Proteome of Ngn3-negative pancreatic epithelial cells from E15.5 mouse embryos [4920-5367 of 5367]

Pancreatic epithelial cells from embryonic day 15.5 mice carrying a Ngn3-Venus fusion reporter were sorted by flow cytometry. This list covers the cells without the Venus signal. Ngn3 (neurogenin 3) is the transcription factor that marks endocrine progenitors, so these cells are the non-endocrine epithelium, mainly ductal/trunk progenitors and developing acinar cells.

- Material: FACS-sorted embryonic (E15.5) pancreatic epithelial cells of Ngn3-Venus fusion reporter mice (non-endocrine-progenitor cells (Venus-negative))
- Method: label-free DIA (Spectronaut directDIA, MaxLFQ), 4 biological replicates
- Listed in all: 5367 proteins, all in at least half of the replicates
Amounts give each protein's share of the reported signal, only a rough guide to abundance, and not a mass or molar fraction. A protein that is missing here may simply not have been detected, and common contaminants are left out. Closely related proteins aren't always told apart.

Wdr7 [Q920I9]: 5 ppm, detected in 3 of 4; Lad1 [P57016]: 5 ppm; Pcgf2 [P23798]: 4.9 ppm; Erbb2 [P70424]: 4.9 ppm; Acacb [E9Q4Z2]: 4.9 ppm; Nbea [Q9EPN1]: 4.9 ppm; Srcap [A0A087WNL7]: 4.9 ppm; Ttc33 [Q9D6K7]: 4.9 ppm; Ibtk [Q6ZPR6]: 4.9 ppm; Kif21a [Q9QXL2]: 4.9 ppm, detected in 3 of 4; Fyco1 [Q8VDC1]: 4.9 ppm; Dgkz [Q80UP3]: 4.9 ppm, detected in 3 of 4; Relch [Q148V7]: 4.9 ppm; Zfp809 [G3X9G7]: 4.9 ppm, detected in 3 of 4; Ankrd49 [Q8VE42]: 4.9 ppm; Dhps [Q3TXU5]: 4.8 ppm; Dst [S4R1P5]: 4.8 ppm.
Cmc1 [Q9CPZ8]: 4.8 ppm; Smc6 [Q924W5]: 4.8 ppm; Cep97 [Q9CZ62]: 4.8 ppm; Tnrc6b [Q8BKI2]: 4.8 ppm; Pcbp4 [P57724]: 4.8 ppm; Vps11 [Q91W86]: 4.8 ppm; Atrip [Q8BMG1]: 4.7 ppm; Phactr2 [B1AVN9]: 4.7 ppm, detected in 2 of 4; Parl [Q5XJY4]: 4.7 ppm, detected in 3 of 4; Clybl [Q8R4N0]: 4.7 ppm; Cdc37l1 [Q9CZP7]: 4.7 ppm; Capn7 [Q9R1S8]: 4.7 ppm; Tut1 [Q8R3F9]: 4.7 ppm; Dock9 [Q8BIK4]: 4.7 ppm; Acd [Q5EE38]: 4.7 ppm; Tbk1 [Q9WUN2]: 4.7 ppm; Parp12 [Q8BZ20]: 4.6 ppm, detected in 3 of 4.
Ccdc9 [Q8VC31]: 4.6 ppm; Sord [Q64442]: 4.6 ppm; Numbl [O08919]: 4.6 ppm, detected in 3 of 4; Wdpcp [Q8C456]: 4.6 ppm; Mark3 [Q03141]: 4.6 ppm, detected in 3 of 4; Chuk [Q60680]: 4.6 ppm, detected in 3 of 4; Gab1 [Q9QYY0]: 4.6 ppm; Diaph3 [Q9Z207]: 4.6 ppm, detected in 3 of 4; Hira [Q61666]: 4.5 ppm; Ung [P97931]: 4.5 ppm, detected in 3 of 4; Adat1 [Q9JHI2]: 4.5 ppm; Mycbp2 [Q7TPH6]: 4.5 ppm; Sec14l2 [Q99J08]: 4.5 ppm; Ltv1 [Q6NSQ7]: 4.5 ppm; Smad1 [P70340]: 4.5 ppm; Ncoa1 [P70365]: 4.5 ppm; Fmo4 [Q8VHG0]: 4.5 ppm.
Ralgapa1 [Q6GYP7]: 4.5 ppm; Dglucy [Q8BH86]: 4.4 ppm, detected in 3 of 4; Tbp/Tbpl2 [P29037]: 4.4 ppm; Nmt2 [O70311]: 4.4 ppm; Gne [Q91WG8]: 4.4 ppm; Cavin3 [Q91VJ2]: 4.4 ppm, detected in 2 of 4; Plekhg3 [Q4VAC9]: 4.4 ppm; Mmachc [Q9CZD0]: 4.4 ppm; Psrc1 [Q9D0P7]: 4.4 ppm, detected in 3 of 4; Akap8l [Q9R0L7]: 4.4 ppm, detected in 3 of 4; Rbmx2 [Q8R0F5]: 4.3 ppm, detected in 2 of 4; Ifi30 [Q9ESY9]: 4.3 ppm; Bag5 [Q8CI32]: 4.3 ppm; Cdca2 [Q14B71]: 4.3 ppm; App [P12023]: 4.3 ppm; Bcas3 [Q8CCN5]: 4.3 ppm; Ttc17 [E9PVB5]: 4.3 ppm.
Gemin2 [Q9CQQ4]: 4.3 ppm; Specc1l [Q2KN98]: 4.3 ppm; Fat4 [Q2PZL6]: 4.3 ppm; Bicd2 [Q921C5]: 4.3 ppm; Atad5 [Q4QY64]: 4.3 ppm, detected in 3 of 4; Proser1 [Q5PRE5]: 4.3 ppm; Spen [Q62504]: 4.3 ppm, detected in 3 of 4; Znf592 [Q8BHZ4]: 4.3 ppm; Gmpr [Q9DCZ1]: 4.3 ppm, detected in 3 of 4; Rem2 [Q8VEL9]: 4.3 ppm; Cwf19l2 [Q8BG79]: 4.3 ppm; Kif1b [Q60575]: 4.3 ppm; Gse1 [Q3U3C9]: 4.3 ppm; Pcnt [P48725]: 4.3 ppm; Fgd3 [O88842]: 4.2 ppm; Rab3a [P63011]: 4.2 ppm; Jade3 [Q6IE82]: 4.2 ppm, detected in 3 of 4.
Isg20l2 [Q3U1G5]: 4.2 ppm; Hacl1 [Q9QXE0]: 4.2 ppm; Mtg1 [Q8R2R6]: 4.2 ppm, detected in 3 of 4; Rasa1 [E9PYG6]: 4.2 ppm; Gcfc2 [Q8BKT3]: 4.2 ppm; Bicd1 [Q8BR07]: 4.2 ppm, detected in 3 of 4; Nsmce1 [Q9D720]: 4.2 ppm; Vps13c [Q8BX70]: 4.2 ppm; Clasp2 [Q8BRT1]: 4.2 ppm; Bach1 [P97302]: 4.2 ppm; Zscan26 [Q5RJ54]: 4.2 ppm, detected in 3 of 4; Rai1 [Q61818]: 4.2 ppm, detected in 3 of 4; Ythdf1 [P59326]: 4.2 ppm; Nsrp1 [Q5NCR9]: 4.1 ppm; Abt1 [Q9QYL7]: 4.1 ppm; Kif20b [Q80WE4]: 4.1 ppm, detected in 3 of 4; Fryl [F8VQ05]: 4.1 ppm.
Wdr83 [Q9DAJ4]: 4.1 ppm, detected in 3 of 4; Fbn2 [Q61555]: 4.1 ppm, detected in 2 of 4; Pgam2 [O70250]: 4.1 ppm; Ptprn2 [P80560]: 4.1 ppm, detected in 3 of 4; Eri1 [Q7TMF2]: 4.1 ppm; Ctnnal1 [B1AZA7]: 4.1 ppm, detected in 3 of 4; Aar2 [Q9D2V5]: 4.1 ppm; Abcc8 [B2RUS7]: 4.1 ppm, detected in 3 of 4; Pik3c3 [Q6PF93]: 4.1 ppm; Ptpn13 [Q64512]: 4.1 ppm; Jmjd1c [Q69ZK6]: 4 ppm, detected in 3 of 4; Mpdz [Q8VBX6]: 4 ppm; Iqgap3 [F8VQ29]: 4 ppm; Gatb [Q99JT1]: 4 ppm; Pias2 [Q8C5D8]: 4 ppm, detected in 3 of 4; Kif3b [Q61771]: 4 ppm, detected in 3 of 4; Uqcc5 [Q8C1Q6]: 4 ppm.
Chd2 [E9PZM4]: 4 ppm; Zfp644 [E9Q624]: 4 ppm; Zscan21 [Q07231]: 4 ppm; Cebpzos [Q8BTE5]: 4 ppm; Mtus1 [Q5HZI1]: 4 ppm; Gspt2 [Q149F3]: 3.9 ppm; Med14 [A2ABV5]: 3.9 ppm; Pop7 [Q9DCH2]: 3.9 ppm; Arhgap35 [Q91YM2]: 3.9 ppm; Chd3 [B1AR17]: 3.9 ppm; Tmem245 [B1AZA5]: 3.9 ppm; Fcsk [Q7TMC8]: 3.9 ppm; Tsen54 [Q8C2A2]: 3.9 ppm, detected in 3 of 4; Gsdma [Q9EST1]: 3.9 ppm; Mapk7 [Q9WVS8]: 3.9 ppm; Stau2 [Q8CJ67]: 3.9 ppm; Mettl2 [Q8BMK1]: 3.9 ppm.
Pja1 [O55176]: 3.9 ppm; Txnl4a [P83877]: 3.9 ppm; Atad2b [E9Q166]: 3.9 ppm; Wdr76 [A6PWY4]: 3.9 ppm, detected in 3 of 4; Usp34 [Q6ZQ93]: 3.9 ppm; Aqp4 [P55088]: 3.9 ppm; Lgals9 [O08573]: 3.9 ppm; Pnpla6 [Q3TRM4]: 3.8 ppm; Llph [Q9D945]: 3.8 ppm, detected in 2 of 4; Fuom [Q8R2K1]: 3.8 ppm; Armcx2 [Q6A058]: 3.8 ppm; Castor2 [Q8CAB8]: 3.8 ppm, detected in 2 of 4; Adss1 [P28650]: 3.8 ppm; Sec11c [Q9D8V7]: 3.8 ppm; Tspan31 [Q9CQ88]: 3.8 ppm; Cr1l [Q64735]: 3.8 ppm; Kat8 [Q9D1P2]: 3.8 ppm.
Eloa [Q8CB77]: 3.7 ppm; Znhit6 [Q3UFB2]: 3.7 ppm; Itsn2 [B2RR82]: 3.7 ppm, detected in 3 of 4; Herpud1 [Q9JJK5]: 3.7 ppm; Znf598 [Q80YR4]: 3.7 ppm, detected in 3 of 4; Kdm6a [O70546]: 3.7 ppm; Zzz3 [Q6KAQ7]: 3.7 ppm; Stxbp6 [Q8R3T5]: 3.6 ppm; Gdap1l1 [Q8VE33]: 3.6 ppm; Kdm5a [Q3UXZ9]: 3.6 ppm, detected in 3 of 4; Evl [P70429]: 3.6 ppm; Cit [P49025]: 3.6 ppm; Kdelr2 [Q9CQM2]: 3.6 ppm; Prkar1b [P12849]: 3.6 ppm, detected in 3 of 4; Dhx8 [A2A4P0]: 3.6 ppm, detected in 3 of 4; Dnajc21 [E9Q8D0]: 3.6 ppm, detected in 3 of 4; Arhgef11 [D6RGQ8]: 3.6 ppm, detected in 3 of 4.
Fbn1 [Q61554]: 3.6 ppm; Lmo7 [E9PYF4]: 3.5 ppm; Cenph [Q9QYM8]: 3.5 ppm, detected in 3 of 4; Tesc [Q9JKL5]: 3.5 ppm; Dip2b [Q3UH60]: 3.5 ppm; Pcmtd2 [Q8BHD8]: 3.5 ppm; Nop9 [Q8BMC4]: 3.5 ppm; Arhgef40 [Q3UPH7]: 3.5 ppm, detected in 3 of 4; Slc2a2 [P14246]: 3.5 ppm, detected in 2 of 4; Spta1 [P08032]: 3.5 ppm, detected in 2 of 4; Arhgef17 [Q80U35]: 3.4 ppm; Gpatch1 [Q9DBM1]: 3.4 ppm; Zfp358 [E9Q8M1]: 3.4 ppm; Znrf2 [Q71FD5]: 3.4 ppm, detected in 3 of 4; Rictor [Q6QI06]: 3.4 ppm; Trmt10a [Q8C1Z8]: 3.4 ppm; Btaf1 [E9QAE3]: 3.4 ppm.
Tgfbr1 [Q64729]: 3.4 ppm; Creld1 [Q91XD7]: 3.4 ppm; Dxo [O70348]: 3.3 ppm, detected in 2 of 4; Fcf1 [Q9CTH6]: 3.3 ppm; Hmg20b [Q9Z104]: 3.3 ppm; Pdpr [Q7TSQ8]: 3.3 ppm; Rnase1 [P00683]: 3.3 ppm, detected in 3 of 4; Zfpm1 [O35615]: 3.3 ppm; Mbd1 [Q9Z2E2]: 3.3 ppm; Wipi1 [Q8R3E3]: 3.2 ppm, detected in 2 of 4; Fbxo45 [Q8K3B1]: 3.2 ppm; Magi1 [Q6RHR9]: 3.2 ppm; Kdm2a [P59997]: 3.2 ppm; Aplp2 [Q06335]: 3.2 ppm; Tctn2 [Q2MV57]: 3.2 ppm; Usp36 [B1AQJ2]: 3.2 ppm; Nav1 [Q8CH77]: 3.2 ppm, detected in 3 of 4.
Pus7l [Q8CE46]: 3.2 ppm; Fam169a [Q5XG69]: 3.2 ppm; Prpf40b [Q80W14]: 3.2 ppm; Cnot6l [Q8VEG6]: 3.2 ppm, detected in 3 of 4; Sik3 [Q6P4S6]: 3.1 ppm; Smtn [Q921U8]: 3.1 ppm, detected in 3 of 4; Rad51 [Q08297]: 3.1 ppm; Slc4a7 [A0A286YCS4]: 3.1 ppm; Znf516 [Q7TSH3]: 3.1 ppm; Abcb8 [Q9CXJ4]: 3.1 ppm, detected in 3 of 4; Cabin1 [G3X8Q1]: 3.1 ppm; Ythdc2 [B2RR83]: 3.1 ppm, detected in 3 of 4; Zfp873 [A0A1B0GT64]: 3.1 ppm, detected in 3 of 4; Zdbf2 [A0A6I8MWW6]: 3.1 ppm; Dsn1 [Q9CYC5]: 3.1 ppm; Racgap1 [Q9WVM1]: 3 ppm; Smg1 [Q8BKX6]: 3 ppm, detected in 3 of 4.
Znf618 [Q80YY7]: 3 ppm; Agpat4 [Q8K4X7]: 3 ppm, detected in 3 of 4; S100b [P50114]: 3 ppm, detected in 2 of 4; Ears2 [Q9CXJ1]: 3 ppm; Spats2l [Q91WJ7]: 3 ppm, detected in 3 of 4; Mtss1 [Q8R1S4]: 3 ppm; Col6a6 [Q8C6K9]: 3 ppm, detected in 3 of 4; Dyrk1a [Q61214]: 3 ppm; Pdp2 [Q504M2]: 3 ppm; Lfng [O09010]: 2.9 ppm, detected in 3 of 4; Zfx [P17012]: 2.9 ppm; Mdk [P12025]: 2.9 ppm, detected in 2 of 4; Pcid2 [Q8BFV2]: 2.9 ppm; Gask1a [Q3UY90]: 2.9 ppm, detected in 3 of 4; Rrp8 [Q9DB85]: 2.9 ppm, detected in 3 of 4; Tdp2 [Q9JJX7]: 2.9 ppm, detected in 3 of 4; Pigg [D3YTQ6]: 2.9 ppm, detected in 2 of 4.
Tspan15 [F7BWT7]: 2.9 ppm, detected in 3 of 4; Mroh1 [E0CZ22]: 2.8 ppm; Ppp1r1a [Q9ERT9]: 2.8 ppm, detected in 3 of 4; Rab32 [Q9CZE3]: 2.8 ppm; Mlycd [Q99J39]: 2.8 ppm; Adam9 [Q61072]: 2.8 ppm; Nnat [Q61979]: 2.7 ppm; Cnot8 [Q9D8X5]: 2.7 ppm; Pfkfb2 [P70265]: 2.7 ppm, detected in 2 of 4; Fuca1 [Q99LJ1]: 2.7 ppm; Mboat1 [Q8BH98]: 2.7 ppm, detected in 3 of 4; Kit [P05532]: 2.7 ppm, detected in 3 of 4; Mtif2 [Q91YJ5]: 2.7 ppm; Cadps [Q80TJ1]: 2.7 ppm; Znf281 [Q99LI5]: 2.7 ppm, detected in 3 of 4; Zyg11b [Q3UFS0]: 2.6 ppm; Sos1 [Q62245]: 2.6 ppm, detected in 3 of 4.
Sin3b [Q62141]: 2.6 ppm, detected in 3 of 4; Ttc5 [Q99LG4]: 2.6 ppm, detected in 3 of 4; Znf652 [Q5DU09]: 2.6 ppm; Camsap1 [A2AHC3]: 2.6 ppm, detected in 3 of 4; F8a1 [Q00558]: 2.6 ppm; Vps50 [Q8CI71]: 2.6 ppm, detected in 3 of 4; Med24 [Q99K74]: 2.6 ppm; Hpn [O35453]: 2.6 ppm, detected in 3 of 4; Dcdc2 [Q5DU00]: 2.6 ppm, detected in 3 of 4; Surf2 [P09926]: 2.6 ppm, detected in 3 of 4; Shq1 [Q7TMX5]: 2.6 ppm, detected in 3 of 4; Repin1 [Q5U4E2]: 2.6 ppm; Plcd1 [Q8R3B1]: 2.6 ppm, detected in 3 of 4; Zbtb1 [Q91VL9]: 2.6 ppm; Zfp646 [Q6NV66]: 2.5 ppm; Cep170 [Q6A065]: 2.5 ppm; Zdhhc13 [Q9CWU2]: 2.5 ppm.
Isca1 [Q9D924]: 2.5 ppm; Usp8 [Q80U87]: 2.5 ppm; Baz1a [G3UWZ0]: 2.5 ppm, detected in 3 of 4; Rbl1 [Q64701]: 2.5 ppm; Urb1 [Q571H0]: 2.5 ppm; Tmed8 [Q3UHI4]: 2.5 ppm, detected in 2 of 4; Cemip2 [Q5FWI3]: 2.4 ppm; Prr36 [E9PV26]: 2.4 ppm; Kdm1b [Q8CIG3]: 2.4 ppm, detected in 3 of 4; Cog3 [Q8CI04]: 2.4 ppm; Nr2c2 [P49117]: 2.4 ppm; Osbpl8 [B9EJ86]: 2.4 ppm; Ttk [P35761]: 2.4 ppm; Znf131 [Q8K3J5]: 2.4 ppm, detected in 3 of 4; Shprh [Q7TPQ3]: 2.4 ppm; Lrch2 [Q3UMG5]: 2.3 ppm, detected in 3 of 4; Akt3 [Q9WUA6]: 2.3 ppm, detected in 3 of 4.
C1galt1c1 [Q9JMG2]: 2.3 ppm, detected in 2 of 4; Myh11 [A0A2R8VHF9]: 2.3 ppm, detected in 3 of 4; Nsun4 [Q9CZ57]: 2.3 ppm, detected in 3 of 4; Kansl2 [Q8BQR4]: 2.3 ppm; Smim26 [Q3V460]: 2.3 ppm, detected in 3 of 4; Tcf7l2 [Q924A0]: 2.3 ppm; Trio [Q0KL02]: 2.3 ppm, detected in 3 of 4; Yju2 [Q9D6J3]: 2.3 ppm; Sytl4 [Q9R0Q1]: 2.3 ppm; Tnnt3 [A0A0R4J1A8]: 2.2 ppm, detected in 3 of 4; Becn1 [O88597]: 2.2 ppm, detected in 3 of 4; Sbspon [Q3UPR9]: 2.2 ppm; Pde4dip [Q80YT7]: 2.2 ppm, detected in 3 of 4; Nadk [P58058]: 2.2 ppm, detected in 3 of 4; Slc30a5 [Q8R4H9]: 2.2 ppm; Slit3 [Q9WVB4]: 2.1 ppm; Nynrin [Q5DTZ0]: 2.1 ppm.
Zfyve16 [Q80U44]: 2.1 ppm; Crocc [Q8CJ40]: 2.1 ppm; Notch2 [O35516]: 2.1 ppm; Nkx2-2 [P42586]: 2.1 ppm, detected in 3 of 4; Tcea3 [P23881]: 2.1 ppm; Smg9 [Q9DB90]: 2.1 ppm, detected in 3 of 4; Cnnm2 [Q3TWN3]: 2.1 ppm; Gpatch11 [Q3UFS4]: 2 ppm, detected in 3 of 4; Clcn2 [Q9R0A1]: 2 ppm, detected in 3 of 4; Nsun5 [Q8K4F6]: 2 ppm; Vps13a [Q5H8C4]: 2 ppm; Pdss2 [Q33DR3]: 2 ppm, detected in 3 of 4; Mphosph6 [Q9D1Q1]: 2 ppm, detected in 3 of 4; Dtl [Q3TLR7]: 2 ppm; Jmjd7 [P0C872]: 2 ppm; Zfp37 [P17141]: 2 ppm, detected in 3 of 4; Frem2 [Q6NVD0]: 2 ppm, detected in 3 of 4.
Ccdc88a [Q5SNZ0]: 1.9 ppm; Heatr6 [Q6P1G0]: 1.9 ppm, detected in 3 of 4; Itpr2 [Q9Z329]: 1.9 ppm, detected in 3 of 4; Lrsam1 [Q80ZI6]: 1.9 ppm, detected in 3 of 4; Haus6 [Q6NV99]: 1.9 ppm; Slc7a2 [P18581]: 1.9 ppm, detected in 2 of 4; Tsc1 [Q9EP53]: 1.8 ppm; Xpo6 [Q924Z6]: 1.8 ppm, detected in 3 of 4; Trim47 [Q8C0E3]: 1.8 ppm, detected in 3 of 4; Znf568 [E9PYI1]: 1.8 ppm, detected in 3 of 4; Slc38a5 [Q3U1J0]: 1.8 ppm, detected in 2 of 4; Ctsk [P55097]: 1.8 ppm, detected in 2 of 4; Pde3b [Q61409]: 1.8 ppm, detected in 3 of 4; Nrk [Q9R0G8]: 1.8 ppm, detected in 2 of 4; Cdc42bpg [Q80UW5]: 1.8 ppm, detected in 3 of 4; Acap2 [Q6ZQK5]: 1.7 ppm; Mrtfa [Q8K4J6]: 1.7 ppm, detected in 3 of 4.
Dnaaf9 [Q7TT23]: 1.7 ppm, detected in 2 of 4; Mllt10 [O54826]: 1.7 ppm, detected in 2 of 4; MGI:1925127 [Q8BGC1]: 1.7 ppm; Celsr1 [O35161]: 1.7 ppm, detected in 3 of 4; Ing1 [Q9QXV3]: 1.6 ppm; Dolpp1 [Q9JMF7]: 1.6 ppm, detected in 3 of 4; Fam83b [Q0VBM2]: 1.6 ppm, detected in 3 of 4; Ptpn12 [P35831]: 1.6 ppm; Armcx4 [E9PWM3]: 1.6 ppm; Tefm [Q5SSK3]: 1.6 ppm, detected in 3 of 4; Col6a3 [A0A087WS16]: 1.6 ppm, detected in 2 of 4; Cdkal1 [Q91WE6]: 1.6 ppm; Mttp [O08601]: 1.5 ppm; Znf467 [Q8JZL0]: 1.5 ppm; Wwc1 [Q5SXA9]: 1.5 ppm, detected in 3 of 4; Ap4e1 [Q80V94]: 1.5 ppm, detected in 2 of 4; Rybp [Q8CCI5]: 1.5 ppm.
Ocrl [Q6NVF0]: 1.5 ppm, detected in 3 of 4; Nf1 [Q04690]: 1.5 ppm; Dnajb14 [Q149L6]: 1.5 ppm; Ankrd31 [A0A140LI88]: 1.5 ppm, detected in 3 of 4; Polr3d [Q91WD1]: 1.5 ppm, detected in 3 of 4; Prdm11 [A0A5F8MPE3]: 1.5 ppm; Rcsd1 [Q3UZA1]: 1.4 ppm, detected in 3 of 4; Tbce [Q8CIV8]: 1.4 ppm, detected in 3 of 4; Ighmbp2 [A0A0B4J1E3]: 1.4 ppm, detected in 3 of 4; Clip2 [Q9Z0H8]: 1.4 ppm; Ambra1 [A2AH22]: 1.4 ppm, detected in 2 of 4; Fam193b [Q3U2K0]: 1.4 ppm, detected in 3 of 4; Fam120c [Q8C3F2]: 1.4 ppm, detected in 2 of 4; Zfp62 [Q8C827]: 1.3 ppm; Slc67a1 [Q78KK3]: 1.3 ppm, detected in 3 of 4; Casz1 [Q9CWL2]: 1.3 ppm, detected in 2 of 4; Synj1 [Q8CHC4]: 1.3 ppm, detected in 2 of 4.
Cenpf [E9Q3P4]: 1.3 ppm, detected in 3 of 4; Prex1 [Q69ZK0]: 1.2 ppm; Ints11 [Q9CWS4]: 1.1 ppm, detected in 3 of 4; Ctsh [P49935]: 1.1 ppm, detected in 2 of 4; Sytl5 [Q80T23]: 1.1 ppm, detected in 2 of 4; Pm20d1 [Q8C165]: 1.1 ppm, detected in 3 of 4; Atxn3 [Q9CVD2]: 1.1 ppm, detected in 3 of 4; Adamts1 [P97857]: 1.1 ppm, detected in 2 of 4; R3hdm1 [E9Q9Q2]: 1.1 ppm, detected in 3 of 4; Brca1 [P48754]: 1.1 ppm, detected in 3 of 4; Nhsl2 [B1AXH1]: 1 ppm, detected in 2 of 4; Pan3 [Q640Q5]: 1 ppm; Prdm16 [A2A935]: 1 ppm, detected in 2 of 4; Septin5 [Q9Z2Q6]: 1 ppm; Abl2 [Q4JIM5]: 0.97 ppm, detected in 2 of 4; Alg3 [Q8K2A8]: 0.97 ppm, detected in 3 of 4; Herc1 [E9PZP8]: 0.91 ppm.
Sptb [P15508]: 0.9 ppm, detected in 2 of 4; Srgap3 [Q812A2]: 0.83 ppm, detected in 3 of 4; Itgb5 [O70309]: 0.83 ppm; Adcy6 [Q01341]: 0.83 ppm, detected in 3 of 4; Clk3 [O35492]: 0.81 ppm, detected in 2 of 4; Prdm2 [A2A7B5]: 0.79 ppm, detected in 2 of 4; Otud7b [B2RUR8]: 0.77 ppm, detected in 3 of 4; Gch1 [Q05915]: 0.77 ppm, detected in 2 of 4; Ppp1r9a [H3BJD0]: 0.75 ppm, detected in 3 of 4; Fsd1l [Q8BYN5]: 0.75 ppm, detected in 3 of 4; Apc [Q61315]: 0.71 ppm, detected in 3 of 4; Herc2 [Q4U2R1]: 0.7 ppm, detected in 2 of 4; Cds2 [Q99L43]: 0.67 ppm; Fras1 [Q80T14]: 0.67 ppm, detected in 3 of 4; Ddx31 [Q6NZQ2]: 0.61 ppm, detected in 3 of 4; Aldh1l2 [Q8K009]: 0.59 ppm, detected in 3 of 4; Gck [P52792]: 0.57 ppm, detected in 2 of 4.
Trim41 [Q5NCC3]: 0.56 ppm; Dop1b [Q3UHQ6]: 0.54 ppm; Dab2 [P98078]: 0.54 ppm; Wwp2 [Q9DBH0]: 0.48 ppm, detected in 2 of 4; Plcb1 [Q9Z1B3]: 0.45 ppm, detected in 2 of 4; Zfp292 [Q9Z2U2]: 0.45 ppm, detected in 2 of 4; Chd7 [A2AJK6]: 0.44 ppm, detected in 2 of 4; Spock2 [Q9ER58]: 0.42 ppm, detected in 3 of 4; Dus1l [Q8C2P3]: 0.39 ppm, detected in 3 of 4; Usp33 [Q8R5K2]: 0.37 ppm, detected in 3 of 4; Nmnat1 [Q9EPA7]: 0.36 ppm, detected in 3 of 4; Srfbp1 [Q9CZ91]: 0.35 ppm, detected in 2 of 4; Tenm4 [Q3UHK6]: 0.32 ppm, detected in 2 of 4; Gpatch8 [A2A6A1]: 0.27 ppm; Slc4a4 [O88343]: 0.26 ppm, detected in 3 of 4; Itprid2 [Q922B9]: 0.25 ppm, detected in 3 of 4; Sphkap [Q6NSW3]: 0.24 ppm, detected in 2 of 4.
Rsbn1l [D3Z0K6]: 0.23 ppm, detected in 2 of 4; Antxr1 [Q9CZ52]: 0.23 ppm, detected in 2 of 4; Zfyve1 [Q810J8]: 0.2 ppm, detected in 2 of 4; Tatdn2 [B7ZNL9]: 0.2 ppm, detected in 2 of 4; Mid1 [O70583]: 0.18 ppm, detected in 2 of 4; Dnmt3b [O88509]: 0.17 ppm, detected in 2 of 4; Cyfip2 [F6QD74]: 0.12 ppm, detected in 2 of 4; Cyp39a1 [Q9JKJ9]: 0.11 ppm, detected in 2 of 4; Otud5 [Q3U2S4]: 0.065 ppm, detected in 2 of 4; Qrsl1 [Q9CZN8]: 0.042 ppm, detected in 3 of 4; Aloxe3 [Q9WV07]: 0.039 ppm, detected in 2 of 4; Plxdc2 [Q9DC11]: 0.024 ppm, detected in 2 of 4; Elf2 [Q9JHC9]: 0.011 ppm, detected in 3 of 4; Ttf1 [Q62187]: 0.0089 ppm, detected in 3 of 4; Ngfr [Q9Z0W1]: 0.008 ppm, detected in 2 of 4; Nfx1 [B1AY10]: 0.0059 ppm, detected in 2 of 4; Wee1 [P47810]: 0.0042 ppm, detected in 3 of 4.
Fam118a [Q91YN1]: 0.0019 ppm, detected in 2 of 4; Nsmce2 [Q91VT1]: 0.0019 ppm, detected in 2 of 4; Ckap2 [Q3V1H1]: 0.0019 ppm, detected in 2 of 4; Gpd1 [P13707]: 0.0018 ppm, detected in 2 of 4; Six5 [P70178]: 0.0018 ppm, detected in 2 of 4; Map7d1 [A2AJI0]: 0.00075 ppm, detected in 2 of 4.